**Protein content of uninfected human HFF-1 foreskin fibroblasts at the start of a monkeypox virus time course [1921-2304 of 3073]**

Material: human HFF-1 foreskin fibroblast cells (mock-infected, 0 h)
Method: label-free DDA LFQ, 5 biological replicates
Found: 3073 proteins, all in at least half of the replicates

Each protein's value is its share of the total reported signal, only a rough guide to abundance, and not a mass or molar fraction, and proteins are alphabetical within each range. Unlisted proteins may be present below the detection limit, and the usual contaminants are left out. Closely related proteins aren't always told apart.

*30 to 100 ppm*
AAK1
AASDHPPT
ABCD3
ABHD12
ABI1
ABRAXAS2
ACADM
ACOT1
ACOT7
ADAMTS1
ADPGK
AFG2A
AHNAK2
AKT1
ALDH16A1
ALDH1B1
ALDH2
ANKFY1
ANKRD13A
ANTXR1
AP1G1
APOBEC3C
APPL1
ARF6
ARMCX3
ARMT1
ARPP19
ARSB
ASCC3
ASMTL
ATAD1
ATG3
ATL2
ATP5MG
ATP5PF
ATP6V0A1
ATP6V1H
ATXN2
AXL
BCAR1
BCL2L13
BCR
BDH2
BGN
BYSL
C11orf68
C12orf57
C4A/C4B
CARM1
CASK
CCDC50
CD2AP
CD68
CD99L2
CDC42BPA
CDH2
CDIPT
CDK1
CDK5
CELF1
CHERP
CHMP4A
CKAP5
CKB
CLMP
CLPTM1L
COMMD9
CPD
CPOX
CPSF6
CPSF7
CRIM1
CSK
CSTF1
CTHRC1
CTNNBL1
CUL2
CUL3
CUL5
CYTH3
DAP3
DCUN1D1
DDRGK1
DDX23
DFFA
DLG1
DNAJB4
DNAJC2
DNPH1
DOCK5
DOCK7
DRG1
DYNLL1
ECI2
EFL1
EHBP1L1
EIF2B1
ELMO2
ELMOD2
ENPP1
ENSA
EPN1
ERBIN
ERC1
EXOC5
EXOC8
FAHD2A/FAHD2B
FAM114A2
FAM50A
FAM98B
FAT1
FBLN2
FDXR
FHOD1
FIS1
FKBP15
FNDC3A
GAK
GALK1
GBF1
GIGYF2
GIT2
GLRX5
GLTP
GMPR2
GNL1
GNPDA1
GOLGA4
GOLT1B
GTF2F2
GTPBP4
GUK1
HACD3
HAGH
HCFC1
HEBP2
HSPBP1
HSPG2
HYPK
IAH1
IFI16
IGFBP4
IGFBP7
ILVBL
IMPA1
IMPDH1
IPO9
IRGQ
ISG15
IST1
JPT2
KCTD10
KIF13A
KIFBP
LACTB
LAMB2
LANCL1
LARP4B
LIMK2
LIMS2
LMOD1
LRRK1
LSM14A
LUZP1
LXN
LZIC
MAN1B1
MAN2A1
MAP1S
MAP7D1
MAPKAPK2
MAPRE3
MCM5
ME2
MFF
MGAT1
MGMT
MGST1
MMP2
MOXD1
MPST
MRI1
MRPL37
MRPL39
MRPL53
MRPS22
MRPS23
MRPS9
MTA2
MTREX
MTX2
MXRA7
MYBBP1A
MYCBP
MYG1
MYO10
MYO9B
NAA30
NAGA
NAPG
NCEH1
NCOR2
NDUFAB1
NDUFB4
NDUFB7
NDUFS6
NEK9
NFKB1
NIPSNAP2
NIT1
NOP56
NOP58
NOTCH2
NOTCH3
NQO2
NT5DC1
NUDT2
NUDT9
NUP107
NUP155
NUP214
NUP54
OGA
OGFR
OGT
OSBPL8
OSBPL9
OXCT1
P3H4
PCBD1
PCOLCE
PCYT2
PDCD11
PDE5A
PEF1
PES1
PFDN2
PFKM
PIK3C3
PLAU
PLCB3
PLCG1
PLD3
PMPCB
PNN
PNPLA6
PNPO
POLDIP2
POLDIP3
PPFIA1
PPIC
PPIH
PPP1CC
PPP1R10
PPP1R8
PPP3R1
PPT1
PRKCA
PRNP
PRRC2A
PSMF1
PUM1
PUM3
PURB
PVR
PYM1
QDPR
RAB31
RAB32
RAB35
RAB5B
RAB9A
RAE1
RASA1
RASA3
RBM10
RBM25
RDH11
RELCH
RIMOC1
RPA1
RPE
RSL1D1
SASH1
SCD5
SCRIB
SDF4
SEL1L
SEPTIN8
SERPINB2
SETD7
SH3GLB2
SH3PXD2B
SHFL
SLAIN2
SLC12A4
SLC25A11
SLC33A1
SLC39A7
SLC7A5
SLFN5
SLTM
SMARCA1
SMARCA4
SMARCC1
SMC2
SMU1
SNAP29
SNRNP40
SNTB2
SPPL2A
SPTLC2
SRGAP1
SRPK1
SRRM1
SRSF10
SRSF11
STAT2
STAT6
STC1
STING1
STRN
STRN4
STXBP1
STXBP3
SUMF2
SUN1
SUPT5H
SUPT6H
SYAP1
TAOK3
TBC1D10B
TBC1D4
TBC1D5
TBCD
TCEAL3/TCEAL6
TCF25
TIGAR
TIMM44
TMEM263
TMTC3
TNPO3
TOM1
TOMM40
TOR1A
TP53BP1
TP53I11
TRAM1
TRIM32
TRIO
TSC22D2
TTC9C
U2SURP
UBLCP1
UBQLN1
UBQLN2
UHRF1
UMPS
UNC45A
UQCR10
UQCRB
USP15
USP24
VAC14
VPS16
VPS18
VPS33A
WASHC5
WDFY1
WDR26
WDR55
WDR91
XRCC1
YTHDF2
ZC2HC1A
ZC3H14
ZW10

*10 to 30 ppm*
DERA
FAHD1
GALE
GRSF1
MSRA
NUMBL
TRA2A